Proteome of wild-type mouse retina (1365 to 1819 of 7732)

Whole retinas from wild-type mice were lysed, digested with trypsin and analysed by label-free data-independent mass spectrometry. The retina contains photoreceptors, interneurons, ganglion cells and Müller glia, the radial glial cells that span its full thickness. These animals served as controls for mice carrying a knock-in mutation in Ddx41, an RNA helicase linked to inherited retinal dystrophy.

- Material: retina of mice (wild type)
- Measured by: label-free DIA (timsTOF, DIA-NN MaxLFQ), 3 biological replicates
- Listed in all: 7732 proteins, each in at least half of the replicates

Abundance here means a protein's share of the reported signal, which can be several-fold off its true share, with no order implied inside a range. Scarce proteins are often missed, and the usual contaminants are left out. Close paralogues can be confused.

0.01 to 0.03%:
- Aamdc Mth938 domain-containing protein
- Abhd10 Palmitoyl-protein thioesterase ABHD10, mitochondrial
- Abhd6 Monoacylglycerol lipase ABHD6
- Ablim1 Actin-binding LIM protein 1
- Acsl3 Fatty acid CoA ligase Acsl3
- Actl6a Actin-like protein 6A
- Actn1 Alpha-actinin-1
- Actr1b Beta-centractin
- Add2 Beta-adducin
- Afdn Afadin
- Agap1 Arf-GAP with GTPase, ANK repeat and PH domain-containing protein 1
- Aifm1 Apoptosis-inducing factor 1, mitochondrial
- Aip AH receptor-interacting protein
- Akr1e2 1,5-anhydro-D-fructose reductase
- Akr7a2 Aflatoxin B1 aldehyde reductase member 2
- Aldh2 Aldehyde dehydrogenase, mitochondrial
- Aldh5a1 Succinate-semialdehyde dehydrogenase, mitochondrial
- Aldh7a1 Alpha-aminoadipic semialdehyde dehydrogenase
- Ankrd33b Ankyrin repeat domain-containing protein 33B
- Ap3b2 AP-3 complex subunit beta-2
- Ap3d1 AP-3 complex subunit delta-1
- Apmap Adipocyte plasma membrane-associated protein
- Arfip2 Arfaptin-2
- Arl6 ADP-ribosylation factor-like protein 6
- Armc1 Armadillo repeat-containing protein 1
- Arpc1a Actin-related protein 2/3 complex subunit 1A
- Arsb Arylsulfatase B
- Asah1 Acid ceramidase
- Asph Aspartyl/asparaginyl beta-hydroxylase
- Atad1 Outer mitochondrial transmembrane helix translocase
- Atp6ap1 V-type proton ATPase subunit S1
- Atxn10 Ataxin-10
- Atxn2l Ataxin-2-like protein
- Bag5 BAG family molecular chaperone regulator 5
- Bax Apoptosis regulator BAX
- Baz1b Tyrosine-protein kinase BAZ1B
- Bcas2 Pre-mRNA-splicing factor SPF27
- Blvra Biliverdin reductase A
- Bsn Protein bassoon
- Btf3l4 Transcription factor BTF3 homolog 4
- Ca3 Carbonic anhydrase 3
- Cab39 Calcium-binding protein 39
- Cacybp Calcyclin-binding protein
- Camk1d Calcium/calmodulin-dependent protein kinase type 1D
- Camkv CaM kinase-like vesicle-associated protein
- Camlg Guided entry of tail-anchored proteins factor CAMLG
- Capns1 Calpain small subunit 1
- Cartpt Cocaine- and amphetamine-regulated transcript protein
- Ccar1 Cell division cycle and apoptosis regulator protein 1
- Ccdc127 Coiled-coil domain-containing protein 127
- Cd2bp2 CD2 antigen cytoplasmic tail-binding protein 2
- Cd44 CD44 antigen
- Cd81 CD81 antigen
- Cdkn2aip CDKN2A-interacting protein
- Cfap36 Cilia- and flagella-associated protein 36
- Chd4 Chromodomain-helicase-DNA-binding protein 4
- Clasp1 CLIP-associating protein 1
- Clns1a Methylosome subunit pICln
- Cmas N-acylneuraminate cytidylyltransferase
- Cmtm4 CKLF-like MARVEL transmembrane domain-containing protein 4
- Cnbp CCHC-type zinc finger nucleic acid binding protein
- Cnga3 Cyclic nucleotide-gated channel alpha-3
- Cnp 2',3'-cyclic-nucleotide 3'-phosphodiesterase
- Copa Coatomer subunit alpha
- Copb1 Coatomer subunit beta
- Copg2 Coatomer subunit gamma-2
- Cops2 COP9 signalosome complex subunit 2
- Coro2b Coronin-2B
- Cplx1 Complexin-1
- Crb1 Protein crumbs homolog 1
- Crk Adapter molecule crk
- Crkl Crk-like protein
- Cryba2 Beta-crystallin A2
- Cryba4 Beta-crystallin A4
- Crybb1 Beta-crystallin B1
- Cryge Gamma-crystallin E
- Cspg5 Chondroitin sulfate proteoglycan 5
- Cstf2t Cleavage stimulation factor subunit 2 tau variant
- Cul5 Cullin-5
- Cyb5a Cytochrome b5
- Cyb5r3 NADH-cytochrome b5 reductase 3
- Dbnl Drebrin-like protein
- Dctn5 Dynactin subunit 5
- Ddx19a ATP-dependent RNA helicase DDX19A
- Ddx21 Nucleolar RNA helicase 2
- Denr Density-regulated protein
- Dkc1 H/ACA ribonucleoprotein complex subunit DKC1
- Dlg1 Disks large homolog 1
- Dmxl2 DmX-like protein 2
- Dnaja1 DnaJ homolog subfamily A member 1
- Dnajb2 DnaJ homolog subfamily B member 2
- Dnm1l Dynamin-1-like protein
- Dpp3 Dipeptidyl peptidase 3
- Dpp6 A-type potassium channel modulatory protein DPP6
- Dtd1 D-aminoacyl-tRNA deacylase 1
- Dync1i1 Cytoplasmic dynein 1 intermediate chain 1
- E4f1 Transcription factor E4F1
- Efhd2 EF-hand domain-containing protein D2
- Ehbp1 EH domain-binding protein 1
- Eif2s2 Eukaryotic translation initiation factor 2 subunit 2
- Eif3a Eukaryotic translation initiation factor 3 subunit A
- Eif3c Eukaryotic translation initiation factor 3 subunit C
- Eif3k Eukaryotic translation initiation factor 3 subunit K
- Eif4e Eukaryotic translation initiation factor 4E
- Eif6 Eukaryotic translation initiation factor 6
- Elmod2 ELMO domain-containing protein 2
- Eny2 Transcription and mRNA export factor ENY2
- Eps15l1 Epidermal growth factor receptor substrate 15-like 1
- Ergic1 Endoplasmic reticulum-Golgi intermediate compartment protein 1
- Faf2 FAS-associated factor 2
- Fam114a2 Protein FAM114A2
- FAM120A Constitutive coactivator of PPAR-gamma-like protein 1
- Fam131b Protein FAM131B
- Farsa Phenylalanine--tRNA ligase alpha subunit
- Farsb Phenylalanine--tRNA ligase beta subunit
- Fasn Fatty acid synthase
- Fdps Farnesyl pyrophosphate synthase
- Fdx2 Ferredoxin-2, mitochondrial
- Fen1 Flap endonuclease 1
- Fkbp5 Peptidyl-prolyl cis-trans isomerase FKBP5
- Fn3krp Ketosamine-3-kinase
- Gabrb2 Gamma-aminobutyric acid receptor subunit beta-2
- Galk1 Galactokinase
- Ghitm Growth hormone-inducible transmembrane protein
- Gigyf1 GRB10-interacting GYF protein 1
- Glg1 Golgi apparatus protein 1
- Glrx5 Glutaredoxin-related protein 5, mitochondrial
- Glyr1 Cytokine-like nuclear factor N-PAC
- Gmfb Glia maturation factor beta
- Gmps GMP synthase [glutamine-hydrolyzing]
- Gnaq Guanine nucleotide-binding protein G(q) subunit alpha
- Gngt2 Guanine nucleotide-binding protein G(I)/G(S)/G(O) subunit gamma-T2
- Gnpda2 Glucosamine-6-phosphate deaminase 2
- Gpx1 Glutathione peroxidase 1
- Grsf1 G-rich sequence factor 1
- Gspt1 Eukaryotic peptide chain release factor GTP-binding subunit ERF3A
- Gtf2b Transcription initiation factor IIB
- Gtf2f2 General transcription factor IIF subunit 2
- Gtpbp1 GTP-binding protein 1
- Gucy1b1 Guanylate cyclase soluble subunit beta-1
- Gyg1 Glycogenin-1
- Hars2 Histidine--tRNA ligase, mitochondrial
- Hm13 Signal peptide peptidase
- Hmgn3 High mobility group nucleosome-binding domain-containing protein 3
- Hnrnpul1 Heterogeneous nuclear ribonucleoprotein U-like protein 1
- Hsd17b8 (3R)-3-hydroxyacyl-CoA dehydrogenase
- Hsph1 Heat shock protein 105 kDa
- Hyou1 Hypoxia up-regulated protein 1
- Iglon5 IgLON family member 5
- Ina Alpha-internexin
- Inpp1 Inositol polyphosphate 1-phosphatase
- Ist1 IST1 homolog
- Isy1 Pre-mRNA-splicing factor ISY1 homolog
- Jagn1 Protein jagunal homolog 1
- Kars1 Lysine--tRNA ligase
- Kdsr 3-ketodihydrosphingosine reductase
- Kif2a Kinesin-like protein KIF2A
- Kirrel1 Kin of IRRE-like protein 1
- Kpna4 Importin subunit alpha-3
- Lancl1 Glutathione S-transferase LANCL1
- Lancl2 LanC-like protein 2
- Lemd2 LEM domain-containing protein 2
- Lgals1 Galectin-1
- Lman1 Protein ERGIC-53
- Lman2 Vesicular integral-membrane protein VIP36
- Lpcat1 Lysophosphatidylcholine acyltransferase 1
- Lrrc47 Leucine-rich repeat-containing protein 47
- Luc7l Putative RNA-binding protein Luc7-like 1
- M6pr Cation-dependent mannose-6-phosphate receptor
- Map1lc3a Microtubule-associated protein 1 light chain 3 alpha
- Map2k1 Dual specificity mitogen-activated protein kinase kinase 1
- Marcksl1 MARCKS-related protein
- Mat2a S-adenosylmethionine synthase isoform type-2
- Mat2b Methionine adenosyltransferase 2 subunit beta
- Me2 NAD-dependent malic enzyme, mitochondrial
- Mef2d Myocyte-specific enhancer factor 2D
- Metap2 Methionine aminopeptidase 2
- Mfap1a/Mfap1b Microfibrillar-associated protein 1A
- Mfge8 Lactadherin
- Mfn1 Mitofusin-1
- Mien1 Migration and invasion enhancer 1
- Mpp4 MAGUK p55 subfamily member 4
- Mta2 Metastasis-associated protein MTA2
- Mtatp8 ATP synthase F(0) complex subunit 8
- Mtch1 Mitochondrial carrier homolog 1
- Mtdh Protein LYRIC
- Mtnd1 NADH-ubiquinone oxidoreductase chain 1
- Myh9 Myosin-9
- Myof Myoferlin
- Nadk2 NAD kinase 2, mitochondrial
- Ncor1 Nuclear receptor corepressor 1
- Ndrg4 Protein NDRG4
- Ndufab1 Acyl carrier protein, mitochondrial
- Ndufaf2 NADH dehydrogenase [ubiquinone] 1 alpha subcomplex assembly factor 2
- Ndufb4 NADH dehydrogenase [ubiquinone] 1 beta subcomplex subunit 4
- Ndufb7 NADH dehydrogenase [ubiquinone] 1 beta subcomplex subunit 7
- Necap2 Adaptin ear-binding coat-associated protein 2
- Nefl Neurofilament light polypeptide
- Nelfa Negative elongation factor A
- Ngfr Tumor necrosis factor receptor superfamily member 16
- Nif3l1 NIF3-like protein 1
- Nolc1 Nucleolar and coiled-body phosphoprotein 1
- Nomo1 BOS complex subunit NOMO1
- Nop58 Nucleolar protein 58
- Nrf1 Nuclear respiratory factor 1
- Nucb2 Nucleobindin-2
- Nudt3 Diphosphoinositol polyphosphate phosphohydrolase 1
- Oard1 ADP-ribose glycohydrolase OARD1
- Optn Optineurin
- Osbp Oxysterol-binding protein 1
- Pals2 Protein PALS2
- Pclo Protein piccolo
- Pdcd6ip Programmed cell death 6-interacting protein
- Pdia5 Protein disulfide-isomerase A5
- Pfkfb2 6-phosphofructo-2-kinase/fructose-2,6-bisphosphatase 2
- Pin1 Peptidyl-prolyl cis-trans isomerase NIMA-interacting 1
- Pin4 Peptidyl-prolyl cis-trans isomerase NIMA-interacting 4
- Pip4k2b Phosphatidylinositol 5-phosphate 4-kinase type-2 beta
- Pitpnb Phosphatidylinositol transfer protein beta isoform
- Plpp3 Phospholipid phosphatase 3
- Plxna1 Plexin-A1
- Ppil1 Peptidyl-prolyl cis-trans isomerase-like 1
- Ppil4 Peptidyl-prolyl cis-trans isomerase-like 4
- Ppm1g Protein phosphatase 1G
- Ppp1r11 E3 ubiquitin-protein ligase PPP1R11
- Ppp1r3f Protein phosphatase 1 regulatory subunit 3F
- Ppp1r9b Neurabin-2
- Ppp2r5e Serine/threonine-protein phosphatase 2A 56 kDa regulatory subunit epsilon isoform
- Ppp5c Serine/threonine-protein phosphatase 5
- Ppp6c Serine/threonine-protein phosphatase 6 catalytic subunit
- Ppt2 Lysosomal thioesterase PPT2
- Prep Prolyl endopeptidase
- Prkar2a cAMP-dependent protein kinase type II-alpha regulatory subunit
- Psmc5 26S proteasome regulatory subunit 8
- Psmc6 26S proteasome regulatory subunit 10B
- Psmd11 26S proteasome non-ATPase regulatory subunit 11
- Psmd5 26S proteasome non-ATPase regulatory subunit 5
- Psme3 Proteasome activator complex subunit 3
- Ptbp1 Polypyrimidine tract-binding protein 1
- Puf60 Poly(U)-binding-splicing factor PUF60
- Pym1 Partner of Y14 and mago
- Rab21 Ras-related protein Rab-21
- Rab35 Ras-related protein Rab-35
- Rab8a Ras-related protein Rab-8A
- Rad21 Double-strand-break repair protein rad21 homolog
- Rangap1 Ran GTPase-activating protein 1
- Rbm25 RNA-binding protein 25
- Rbm8a RNA-binding protein 8A
- Rcc1 Regulator of chromosome condensation
- Rcn1 Reticulocalbin-1
- Rhob Rho-related GTP-binding protein RhoB
- Rmdn3 Regulator of microtubule dynamics protein 3
- Rnh1 Ribonuclease inhibitor
- Rpl10a Large ribosomal subunit protein uL1
- Rpl21 Large ribosomal subunit protein eL21
- Rpl30 Large ribosomal subunit protein eL30
- Rpl37a Large ribosomal subunit protein eL43
- Rpl9 Large ribosomal subunit protein uL6
- RtcA RNA 3'-terminal phosphate cyclase
- Sacm1l Phosphatidylinositol-3-phosphatase SAC1
- Samd11 Sterile alpha motif domain-containing protein 11
- Scamp3 Secretory carrier-associated membrane protein 3
- Scg3 Secretogranin-3
- Sdhc Succinate dehydrogenase cytochrome b560 subunit, mitochondrial
- Sec11a Signal peptidase complex catalytic subunit SEC11A
- Sec13 Protein SEC13 homolog
- Sec14l2 SEC14-like protein 2
- Septin4 Septin-4
- Sf3a2 Splicing factor 3A subunit 2
- Sf3b5 Splicing factor 3B subunit 5
- Slc25a33 Solute carrier family 25 member 33
- Slc27a1 Long-chain fatty acid transport protein 1
- Slc4a10 Sodium-driven chloride bicarbonate exchanger
- Slc4a7 Sodium bicarbonate cotransporter 3
- Slc6a17 Sodium-dependent neutral amino acid transporter SLC6A17
- Slc6a6 Sodium- and chloride-dependent taurine transporter
- Slc7a5 Large neutral amino acids transporter small subunit 1
- Slc8a1 Sodium/calcium exchanger 1
- Smarce1 SWI/SNF-related matrix-associated actin-dependent regulator of chromatin subfamily E member 1
- Snf8 Vacuolar-sorting protein SNF8
- Snrnp200 U5 small nuclear ribonucleoprotein 200 kDa helicase
- Snx2 Sorting nexin-2
- Snx3 Sorting nexin-3
- Son Protein SON
- Spag9 C-Jun-amino-terminal kinase-interacting protein 4
- Spry4 Protein sprouty homolog 4
- Sptb Spectrin beta chain, erythrocytic
- Srm Spermidine synthase
- Srprb Signal recognition particle receptor subunit beta
- Srsf6 Serine/arginine-rich splicing factor 6
- Ssbp1 Single-stranded DNA-binding protein, mitochondrial
- Ssr1 Translocon-associated protein subunit alpha
- Stam2 Signal transducing adapter molecule 2
- Strap Serine-threonine kinase receptor-associated protein
- Stub1 E3 ubiquitin-protein ligase CHIP
- Stx4 Syntaxin-4
- Sumo3 Small ubiquitin-related modifier 3
- Supt16h FACT complex subunit SPT16
- Supv3l1 ATP-dependent RNA helicase SUPV3L1, mitochondrial
- Surf6 Surfeit locus protein 6
- Syn2 Synapsin-2
- Tbca Tubulin-specific chaperone A
- Tcof1 Treacle protein
- Tfrc Transferrin receptor protein 1
- Thnsl2 Threonine synthase-like 2
- Tjp2 Tight junction protein 2
- Tle3 Transducin-like enhancer protein 3
- Tmem230 Transmembrane protein 230
- Tmx2 Thioredoxin-related transmembrane protein 2
- Tomm20 Mitochondrial import receptor subunit TOM20 homolog
- Tor1aip1 Torsin-1A-interacting protein 1
- Tox4 TOX high mobility group box family member 4
- Tpd52l2 Tumor protein D54
- Tra2b Transformer-2 protein homolog beta
- Trappc3 Trafficking protein particle complex subunit 3
- Trir Telomerase RNA component interacting RNase
- Trmt112 Multifunctional methyltransferase subunit TRM112-like protein
- Tusc3 Dolichyl-diphosphooligosaccharide--protein glycosyltransferase subunit TUSC3
- Txndc17 Thioredoxin domain-containing protein 17
- Txndc5 Thioredoxin domain-containing protein 5
- Uba6 Ubiquitin-like modifier-activating enzyme 6
- Ube2k Ubiquitin-conjugating enzyme E2 K
- Ublcp1 Ubiquitin-like domain-containing CTD phosphatase 1
- Uckl1 Uridine-cytidine kinase-like 1
- Ufd1 Ubiquitin recognition factor in ER-associated degradation protein 1
- Uso1 General vesicular transport factor p115
- Vars1 Valine--tRNA ligase
- Vma22 Vacuolar ATPase assembly protein VMA22
- Vti1b Vesicle transport through interaction with t-SNAREs homolog 1B
- Wasf3 Actin-binding protein WASF3
- Wbp11 WW domain-binding protein 11
- Wdr5 WD repeat-containing protein 5
- Wdr77 Methylosome protein WDR77
- Wnk2 Serine/threonine-protein kinase WNK2
- Zmat2 Zinc finger matrin-type protein 2
- Zmym4 Zinc finger MYM-type protein 4
- Znf22 Zinc finger protein 22

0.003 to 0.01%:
- Acaa1a 3-ketoacyl-CoA thiolase A, peroxisomal
- Acat2 Acetyl-CoA acetyltransferase, cytosolic
- Acbd5 Acyl-CoA-binding domain-containing protein 5
- Adprh ADP-ribosylhydrolase ARH1
- Adprs ADP-ribosylhydrolase ARH3
- Adsl Adenylosuccinate lyase
- Aimp2 Aminoacyl tRNA synthase complex-interacting multifunctional protein 2
- Aldh1l1 Cytosolic 10-formyltetrahydrofolate dehydrogenase
- Aldh6a1 Methylmalonate-semialdehyde/malonate-semialdehyde dehydrogenase [acylating], mitochondrial
- Ampd2 AMP deaminase 2
- App Amyloid-beta precursor protein
- Appl1 DCC-interacting protein 13-alpha
- Appl2 DCC-interacting protein 13-beta
- Arpin Arpin
- Ass1 Argininosuccinate synthase
- Btbd8 BTB/POZ domain-containing protein 8
- Cabp4 Calcium-binding protein 4
- Cacna2d1 Voltage-dependent calcium channel subunit alpha-2/delta-1
- Cask Peripheral plasma membrane protein CASK
- Caskin1 Caskin-1
- Clint1 Clathrin interactor 1
- Cnot1 CCR4-NOT transcription complex subunit 1
- Col18a1 Collagen alpha-1(XVIII) chain
- Cope Coatomer subunit epsilon
- Cops5 COP9 signalosome complex subunit 5
- Copz1 Coatomer subunit zeta-1
- Cpox Oxygen-dependent coproporphyrinogen-III oxidase, mitochondrial
- Cpt2 Carnitine O-palmitoyltransferase 2, mitochondrial
- Cryba1 Beta-crystallin A1
- Dctn4 Dynactin subunit 4
- Dkk3 Dickkopf-related protein 3
- Dnajb4 DnaJ homolog subfamily B member 4
- Dync1li2 Cytoplasmic dynein 1 light intermediate chain 2
- Ebpl Emopamil-binding protein-like
- Eef1a2 Elongation factor 1-alpha 2
- Eif3f Eukaryotic translation initiation factor 3 subunit F
- Eif4g3 Eukaryotic translation initiation factor 4 gamma 3
- Eif5 Eukaryotic translation initiation factor 5
- Epn2 Epsin-2
- Eprs1 Bifunctional glutamate/proline--tRNA ligase
- Esrrb Steroid hormone receptor ERR2
- Fam107b Protein FAM107B
- Glrx Glutaredoxin-1
- Gpatch11 G patch domain-containing protein 11
- Grhpr Glyoxylate reductase/hydroxypyruvate reductase
- Gripap1 GRIP1-associated protein 1
- Gsk3b Glycogen synthase kinase-3 beta
- Hadh Hydroxyacyl-coenzyme A dehydrogenase, mitochondrial
- Hadha Trifunctional enzyme subunit alpha, mitochondrial
- Hdlbp Vigilin
- Hkdc1 Hexokinase HKDC1
- Hsd17b4 Peroxisomal multifunctional enzyme type 2
- Icmt Protein-S-isoprenylcysteine O-methyltransferase
- Idh3g Isocitrate dehydrogenase [NAD] subunit gamma 1, mitochondrial
- Igf1r Insulin-like growth factor 1 receptor
- Iws1 Protein IWS1 homolog
- Kif5c Kinesin heavy chain isoform 5C
- Lamtor1 Ragulator complex protein LAMTOR1
- Lum Lumican
- Magi2 Membrane-associated guanylate kinase, WW and PDZ domain-containing protein 2
- Mmab Corrinoid adenosyltransferase MMAB
- Mtch2 Mitochondrial carrier homolog 2
- Nars1 Asparagine--tRNA ligase, cytoplasmic
- Ncoa5 Nuclear receptor coactivator 5
- Ncstn Nicastrin
- Ndufs6 NADH dehydrogenase [ubiquinone] iron-sulfur protein 6, mitochondrial
- Neo1 Neogenin
- Nhp2 H/ACA ribonucleoprotein complex subunit 2
- Nlgn2 Neuroligin-2
- Ntng2 Netrin-G2
- Numa1 Nuclear mitotic apparatus protein 1
- Nup210 Nuclear pore membrane glycoprotein 210
- Nutf2 Nuclear transport factor 2
- Opa1 Dynamin-like GTPase OPA1, mitochondrial
- Pck2 Phosphoenolpyruvate carboxykinase [GTP], mitochondrial
- Pcyt1a Choline-phosphate cytidylyltransferase A
- Pde1b Dual specificity calcium/calmodulin-dependent 3',5'-cyclic nucleotide phosphodiesterase 1B
- Pex14 Peroxisomal membrane protein PEX14
- Pfdn6 Prefoldin subunit 6
- Pgm2 Phosphopentomutase
- Pigt GPI-anchor transamidase component PIGT
- Pithd1 PITH domain-containing protein 1
- Plrg1 Pleiotropic regulator 1
- Polr2b DNA-directed RNA polymerase II subunit RPB2
- Ppfia2 Liprin-alpha-2
- Ppp2r2a Serine/threonine-protein phosphatase 2A 55 kDa regulatory subunit B alpha isoform
- Psmd1 26S proteasome non-ATPase regulatory subunit 1
- Pts 6-pyruvoyl tetrahydrobiopterin synthase
- Rad23a UV excision repair protein RAD23 homolog A
- Rars1 Arginine--tRNA ligase, cytoplasmic
- Rheb GTP-binding protein Rheb
- Rit2 GTP-binding protein Rit2
- RO60 RNA-binding protein Ro60
- Rsl1d1 Ribosomal L1 domain-containing protein 1
- Samhd1 Deoxynucleoside triphosphate triphosphohydrolase SAMHD1
- Sec61g Protein transport protein Sec61 subunit gamma
- Sf3b1 Splicing factor 3B subunit 1
- Sf3b4 Splicing factor 3B subunit 4
- Slc24a4 Sodium/potassium/calcium exchanger 4
- Smap1 Stromal membrane-associated protein 1
- Smndc1 Survival of motor neuron-related-splicing factor 30
- Snx5 Sorting nexin-5
- Spcs2 Signal peptidase complex subunit 2
- Srp54 Signal recognition particle subunit SRP54
- Supt5h Transcription elongation factor SPT5
- Syne2 Nesprin-2
- Tbx2 T-box transcription factor TBX2
- Tfam Transcription factor A, mitochondrial
- Thoc1 THO complex subunit 1
- Tmem65 Transmembrane protein 65
- Tomm22 Mitochondrial import receptor subunit TOM22 homolog
- Tomm40 Mitochondrial import receptor subunit TOM40 homolog
- Tsg101 Tumor susceptibility gene 101 protein
- Tspan5 Tetraspanin-5
- Ube2z Ubiquitin-conjugating enzyme E2 Z
- Ufm1 Ubiquitin-fold modifier 1
- Uggt1 UDP-glucose:glycoprotein glucosyltransferase 1
- Usp48 Ubiquitin carboxyl-terminal hydrolase 48